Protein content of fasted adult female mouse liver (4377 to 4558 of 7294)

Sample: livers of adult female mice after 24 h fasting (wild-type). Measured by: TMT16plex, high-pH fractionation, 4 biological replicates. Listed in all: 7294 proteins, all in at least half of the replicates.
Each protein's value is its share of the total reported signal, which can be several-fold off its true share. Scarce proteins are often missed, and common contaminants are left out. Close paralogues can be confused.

4377. Stx2 – Syntaxin-2 [Q00262]	36 ppm
4378. Atp6ap2 – Renin receptor [Q9CYN9]	36 ppm
4379. Kcmf1 – E3 ubiquitin-protein ligase KCMF1 [Q80UY2]	36 ppm
4380. Tefm – Transcription elongation factor, mitochondrial [Q5SSK3]	36 ppm
4381. Pdpk1 – 3-phosphoinositide-dependent protein kinase 1 [Q9Z2A0]	36 ppm
4382. Rilp – Rab-interacting lysosomal protein [Q5ND29]	36 ppm
4383. Lmbrd2 – G-protein coupled receptor-associated protein LMBRD2 [Q8C561]	36 ppm
4384. Cd47 – CD47 antigen (Rh-related antigen, integrin-associated signal transducer) [A0A2R8VI94]	36 ppm
4385. Cpne2 – Copine-2 [P59108]	36 ppm
4386. Ap4e1 – AP-4 complex subunit epsilon-1 [Q80V94]	36 ppm
4387. Tbk1 – Serine/threonine-protein kinase TBK1 [Q9WUN2]	36 ppm
4388. Fbxo21 – F-box only protein 21 [Q8VDH1]	36 ppm
4389. Fbxo30 – F-box only protein 30 [Q8BJL1]	36 ppm
4390. Iba57 – Iron-sulfur cluster assembly factor IBA57, mitochondrial [Q8CAK1]	36 ppm
4391. Mob1a – MOB kinase activator 1A [Q921Y0]	36 ppm
4392. Fam120c – Constitutive coactivator of PPAR-gamma-like protein 2 [Q8C3F2]	36 ppm
4393. Tmem126b – Complex I assembly factor TMEM126B, mitochondrial [Q9D1R1]	36 ppm
4394. Cwc15 – Spliceosome-associated protein CWC15 homolog [Q9JHS9]	36 ppm
4395. Lrsam1 – E3 ubiquitin-protein ligase LRSAM1 [Q80ZI6]	36 ppm
4396. Ergic2 – Endoplasmic reticulum-Golgi intermediate compartment protein 2 [Q9CR89]	36 ppm
4397. Usp34 – Ubiquitin carboxyl-terminal hydrolase 34 [Q6ZQ93]	36 ppm
4398. Qrsl1 – Glutamyl-tRNA(Gln) amidotransferase subunit A, mitochondrial [Q9CZN8]	36 ppm
4399. Pyhin1/Ifi214 – Pyrin and HIN domain-containing protein 1 [Q8BV49]	36 ppm
4400. Ube2d2 – Ubiquitin-conjugating enzyme E2 D2 [P62838]	36 ppm
4401. Stag1 – Cohesin subunit SA-1 [Q9D3E6]	36 ppm
4402. Dennd6a – Protein DENND6A [Q8BH65]	36 ppm
4403. Adcy9 – Adenylate cyclase type 9 [P51830]	36 ppm
4404. Hyal2 – Hyaluronidase-2 [O35632]	36 ppm
4405. Ca14 – Carbonic anhydrase 14 [Q9WVT6]	36 ppm
4406. Adgre5 – Adhesion G protein-coupled receptor E5 [Q9Z0M6]	36 ppm
4407. Tom1l2 – TOM1-like protein 2 [Q5SRX1]	36 ppm
4408. Tmcc1 – Transmembrane and coiled-coil domains protein 1 [Q69ZZ6]	36 ppm
4409. Col4a1 – Collagen alpha-1(IV) chain [P02463]	36 ppm
4410. Cdk9 – Cyclin-dependent kinase 9 [Q99J95]	36 ppm
4411. Lsm4 – U6 snRNA-associated Sm-like protein LSm4 [Q9QXA5]	36 ppm
4412. Cetn2 – Centrin-2 [Q9R1K9]	36 ppm
4413. Fen1 – Flap endonuclease 1 [P39749]	36 ppm
4414. Synpo – Synaptopodin [Q8CC35]	36 ppm
4415. Ddx24 – ATP-dependent RNA helicase DDX24 [Q9ESV0]	36 ppm
4416. Susd2 – Sushi domain-containing protein 2 [Q9DBX3]	36 ppm
4417. Nubp1 – Cytosolic Fe-S cluster assembly factor NUBP1 [Q9R060]	36 ppm
4418. Snrpg – Small nuclear ribonucleoprotein G [P62309]	36 ppm
4419. Naaladl2 – N-acetylated alpha-linked acidic dipeptidase-like 2 [A0A0N4SUJ3]	36 ppm
4420. Dicer1 – Endoribonuclease Dicer [Q8R418]	36 ppm
4421. Entpd1 – Ectonucleoside triphosphate diphosphohydrolase 1 [P55772]	36 ppm
4422. Rngtt – mRNA-capping enzyme [O55236]	36 ppm
4423. Itga9 – Integrin alpha-9 [B8JK39]	36 ppm
4424. Il6st – Interleukin-6 receptor subunit beta [Q00560]	36 ppm
4425. Nhp2 – H/ACA ribonucleoprotein complex subunit 2 [Q9CRB2]	36 ppm
4426. Msh6 – DNA mismatch repair protein Msh6 [P54276]	36 ppm
4427. Trappc3 – Trafficking protein particle complex subunit 3 [O55013]	36 ppm
4428. Polr2d – DNA-directed RNA polymerase II subunit RPB4 [Q9D7M8]	36 ppm
4429. Kat7 – Histone acetyltransferase KAT7 [Q5SVQ0]	36 ppm
4430. Ppp1cc – Serine/threonine-protein phosphatase PP1-gamma catalytic subunit [P63087]	36 ppm
4431. Wdr6 – tRNA (34-2'-O)-methyltransferase regulator WDR6 [Q99ME2]	36 ppm
4432. Ighv1-69 – Immunoglobulin heavy variable 1-69 [A0A0G2JFS5]	35 ppm
4433. Zc3h4 – Zinc finger CCCH domain-containing protein 4 [Q6ZPZ3]	35 ppm
4434. Lig3 – DNA ligase 3 [P97386]	35 ppm
4435. Pfdn6 – Prefoldin subunit 6 [Q03958]	35 ppm
4436. Riok3 – Serine/threonine-protein kinase RIO3 [Q9DBU3]	35 ppm
4437. Tmem14c – Transmembrane protein 14C [Q9CQN6]	35 ppm
4438. Syf2 – Pre-mRNA-splicing factor SYF2 [Q9D198]	35 ppm
4439. Cdkn1b – Cyclin-dependent kinase inhibitor 1B [P46414]	35 ppm
4440. Dnaja4 – DnaJ homolog subfamily A member 4 [Q9JMC3]	35 ppm
4441. Tamm41 – Phosphatidate cytidylyltransferase, mitochondrial [Q3TUH1]	35 ppm
4442. Armc6 – Armadillo repeat-containing protein 6 [Q8BNU0]	35 ppm
4443. Habp2 – Factor VII-activating protease [Q8K0D2]	35 ppm
4444. Ppp1r2 – Protein phosphatase inhibitor 2 [Q9DCL8]	35 ppm
4445. Pwp2 – Periodic tryptophan protein 2 homolog [Q8BU03]	35 ppm
4446. Chmp3 – Charged multivesicular body protein 3 [Q9CQ10]	35 ppm
4447. Slc25a32 – Solute carrier family 25 member 32 [Q8BMG8]	35 ppm
4448. Strbp – Spermatid perinuclear RNA-binding protein [Q91WM1]	35 ppm
4449. Ppm1l – Protein phosphatase 1L [Q8BHN0]	35 ppm
4450. Lbp – Lipopolysaccharide-binding protein [Q61805]	35 ppm
4451. Washc3 – WASH complex subunit 3 [Q9CR27]	35 ppm
4452. Stx16 – Syntaxin-16 [Q8BVI5]	35 ppm
4453. Ttc1 – Tetratricopeptide repeat protein 1 [Q91Z38]	35 ppm
4454. Oas1a – 2'-5'-oligoadenylate synthase 1A [P11928]	35 ppm
4455. Csrp2 – Cysteine and glycine-rich protein 2 [P97314]	35 ppm
4456. Cenpe – Centromere-associated protein E [Q6RT24]	35 ppm
4457. Apoc1 – Apolipoprotein C-I [P34928]	35 ppm
4458. Gtf3c2 – General transcription factor 3C polypeptide 2 [Q8BL74]	35 ppm
4459. Tent4b – Terminal nucleotidyltransferase 4B [Q68ED3]	35 ppm
4460. Ebna1bp2 – Probable rRNA-processing protein EBP2 [Q9D903]	35 ppm
4461. Mrpl38 – Large ribosomal subunit protein mL38 [Q8K2M0]	35 ppm
4462. Foxa2 – Hepatocyte nuclear factor 3-beta [P35583]	35 ppm
4463. Pros1 – Vitamin K-dependent protein S [Q08761]	35 ppm
4464. Sypl1 – Synaptophysin like 1 [D6RFU9]	35 ppm
4465. Znf592 – Zinc finger protein 592 [Q8BHZ4]	35 ppm
4466. Lin7c – Protein lin-7 homolog C [O88952]	35 ppm
4467. Bloc1s1 – Biogenesis of lysosome-related organelles complex 1 subunit 1 [O55102]	35 ppm
4468. Kiaa1671 – Uncharacterized protein KIAA1671 [Q8BRV5]	35 ppm
4469. Chid1 – Chitinase domain-containing protein 1 [Q922Q9]	35 ppm
4470. Wdr44 – WD repeat-containing protein 44 [Q6NVE8]	35 ppm
4471. Gys1 – Glycogen [starch] synthase, muscle [Q9Z1E4]	35 ppm
4472. Sult2a5 – Sulfotransferase [K7N6K9]	35 ppm
4473. Ndufb11 – NADH dehydrogenase [ubiquinone] 1 beta subcomplex subunit 11, mitochondrial [O09111]	35 ppm
4474. Znf512 – Zinc finger protein 512 [Q69Z99]	35 ppm
4475. Mycbp2 – E3 ubiquitin-protein ligase MYCBP2 [Q7TPH6]	35 ppm
4476. Specc1l – Cytospin-A [Q2KN98]	35 ppm
4477. Atg9a – Autophagy-related protein 9A [Q68FE2]	35 ppm
4478. Carnmt1 – Carnosine N-methyltransferase [Q80UY1]	35 ppm
4479. Ifit2 – Interferon-induced protein with tetratricopeptide repeats 2 [Q64112]	35 ppm
4480. Chmp4b – Charged multivesicular body protein 4b [Q9D8B3]	35 ppm
4481. Psen2 – Presenilin-2 [Q61144]	35 ppm
4482. Osbpl2 – Oxysterol-binding protein-related protein 2 [Q8BX94]	35 ppm
4483. Thrsp – Thyroid hormone-inducible hepatic protein [Q62264]	35 ppm
4484. Rprd2 – Regulation of nuclear pre-mRNA domain-containing protein 2 [Q6NXI6]	35 ppm
4485. Dynlt3 – Dynein light chain Tctex-type 3 [P56387]	35 ppm
4486. Tmem19 – Transmembrane protein 19 [Q91W52]	35 ppm
4487. Rpusd3 – Mitochondrial mRNA pseudouridine synthase Rpusd3 [Q14AI6]	35 ppm
4488. Acad12 – Acyl-Coenzyme A dehydrogenase family, member 12 [D3Z7X0]	35 ppm
4489. Ybx3 – Y-box-binding protein 3 [Q9JKB3]	35 ppm
4490. Mcur1 – Mitochondrial calcium uniporter regulator 1 [Q9CXD6]	34 ppm
4491. Pip4k2c – Phosphatidylinositol 5-phosphate 4-kinase type-2 gamma [Q91XU3]	34 ppm
4492. Ube2q1 – Ubiquitin-conjugating enzyme E2 Q1 [Q7TSS2]	34 ppm
4493. Pdzd8 – PDZ domain-containing protein 8 [B9EJ80]	34 ppm
4494. Ccdc127 – Coiled-coil domain-containing protein 127 [Q3TC33]	34 ppm
4495. Hspa12b – Heat shock 70 kDa protein 12B [Q9CZJ2]	34 ppm
4496. Ppil2 – RING-type E3 ubiquitin-protein ligase PPIL2 [Q9D787]	34 ppm
4497. Kti12 – Protein KTI12 homolog [Q9D1R2]	34 ppm
4498. Pabpn1 – Polyadenylate-binding protein 2 [Q8CCS6]	34 ppm
4499. Slc9a1 – Sodium/hydrogen exchanger 1 [Q61165]	34 ppm
4500. Plxnc1 – Plexin-C1 [Q9QZC2]	34 ppm
4501. Chmp7 – Charged multivesicular body protein 7 [Q8R1T1]	34 ppm
4502. Tut1 – Speckle targeted PIP5K1A-regulated poly(A) polymerase [Q8R3F9]	34 ppm
4503. Bak1 – Bcl-2 homologous antagonist/killer [O08734]	34 ppm
4504. Mrps18b – Small ribosomal subunit protein mS40 [Q99N84]	34 ppm
4505. Aqp1 – Aquaporin-1 [Q02013]	34 ppm
4506. Vipas39 – Spermatogenesis-defective protein 39 homolog [Q8BGQ1]	34 ppm
4507. Zfand6 – AN1-type zinc finger protein 6 [Q9DCH6]	34 ppm
4508. Commd5 – COMM domain-containing protein 5 [Q8R395]	34 ppm
4509. Virma – Protein virilizer homolog [A2AIV2]	34 ppm
4510. Armc8 – Armadillo repeat-containing protein 8 [Q9DBR3]	34 ppm
4511. Vkorc1l1 – Vitamin K epoxide reductase complex subunit 1-like protein 1 [Q6TEK5]	34 ppm
4512. Prg4 – Proteoglycan 4 [Q9JM99]	34 ppm
4513. Dnajc5 – DnaJ homolog subfamily C member 5 [P60904]	34 ppm
4514. Parg – Poly(ADP-ribose) glycohydrolase [O88622]	34 ppm
4515. Cep170b – Centrosomal protein of 170 kDa protein B [Q80U49]	34 ppm
4516. Mcm6 – DNA replication licensing factor MCM6 [P97311]	34 ppm
4517. Hnrnph3 – Heterogeneous nuclear ribonucleoprotein H3 [D3Z3N4]	34 ppm
4518. Wdr59 – GATOR2 complex protein WDR59 [Q8C0M0]	34 ppm
4519. Timmdc1 – Complex I assembly factor TIMMDC1, mitochondrial [Q8BUY5]	34 ppm
4520. Dhrs13 – Dehydrogenase/reductase SDR family member 13 [Q5SS80]	34 ppm
4521. Rcn3 – Reticulocalbin-3 [Q8BH97]	34 ppm
4522. Actc1/Acta1 – Actin, alpha cardiac muscle 1 [P68033]	34 ppm
4523. Unc119b – Protein unc-119 homolog B [Q8C4B4]	34 ppm
4524. Arhgap25 – Rho GTPase-activating protein 25 [Q8BYW1]	34 ppm
4525. Slc25a17 – Peroxisomal membrane protein PMP34 [O70579]	34 ppm
4526. Sidt2 – SID1 transmembrane family member 2 [Q8CIF6]	34 ppm
4527. Rhod – Rho-related GTP-binding protein RhoD [P97348]	34 ppm
4528. Nfix – Nuclear factor 1 X-type [P70257]	34 ppm
4529. Thoc6 – THO complex subunit 6 homolog [Q5U4D9]	34 ppm
4530. Commd2 – COMM domain-containing protein 2 [Q8BXC6]	34 ppm
4531. Comtd1 – Catechol O-methyltransferase domain-containing protein 1 [Q8BIG7]	34 ppm
4532. Qrich1 – Transcriptional regulator QRICH1 [Q3UA37]	34 ppm
4533. Zc3h7b – Zinc finger CCCH type containing 7B [F8VPP8]	34 ppm
4534. Lcp2 – Lymphocyte cytosolic protein 2 [Q60787]	34 ppm
4535. Nelfa – Negative elongation factor A [Q8BG30]	34 ppm
4536. Mif4gd – MIF4G domain-containing protein [Q3UBZ5]	34 ppm
4537. Mrpl43 – Large ribosomal subunit protein mL43 [Q99N89]	34 ppm
4538. Cdc42bpa – Serine/threonine-protein kinase MRCK alpha [Q3UU96]	34 ppm
4539. Fbn1 – Fibrillin-1 [Q61554]	34 ppm
4540. Plcd1 – 1-phosphatidylinositol 4,5-bisphosphate phosphodiesterase delta-1 [Q8R3B1]	33 ppm
4541. Tmem177 – Transmembrane protein 177 [Q8BPE4]	33 ppm
4542. Mrps11 – Small ribosomal subunit protein uS11m [Q9DCA2]	33 ppm
4543. Eml1 – Echinoderm microtubule-associated protein-like 1 [Q05BC3]	33 ppm
4544. Noc2l – Nucleolar complex protein 2 homolog [Q9WV70]	33 ppm
4545. Mpdu1 – Mannose-P-dolichol utilization defect 1 protein [Q9R0Q9]	33 ppm
4546. Ptprf – Receptor-type tyrosine-protein phosphatase F [A2A8L5]	33 ppm
4547. Atp2c1 – Calcium-transporting ATPase type 2C member 1 [Q80XR2]	33 ppm
4548. Klhdc7a – Kelch domain-containing protein 7A [A2APT9]	33 ppm
4549. Kctd12b – Potassium channel tetramerisation domain containing 12b [Q8C7J6]	33 ppm
4550. Dnttip2 – Deoxynucleotidyltransferase terminal-interacting protein 2 [Q8R2M2]	33 ppm
4551. Ppp6r2 – Serine/threonine-protein phosphatase 6 regulatory subunit 2 [Q8R3Q2]	33 ppm
4552. Tmf1 – TATA element modulatory factor [B9EKI3]	33 ppm
4553. Bin3 – Bridging integrator 3 [Q9JI08]	33 ppm
4554. Trio – Triple functional domain protein [Q0KL02]	33 ppm
4555. Fbll1 – RNA 2'-O-methyltransferase FBLL1 [Q80WS3]	33 ppm
4556. Rcbtb2 – RCC1 and BTB domain-containing protein 2 [Q99LJ7]	33 ppm
4557. Camk1 – Calcium/calmodulin-dependent protein kinase type 1 [Q91YS8]	33 ppm
4558. Pnpla6 – Patatin-like phospholipase domain-containing protein 6 [Q3TRM4]	33 ppm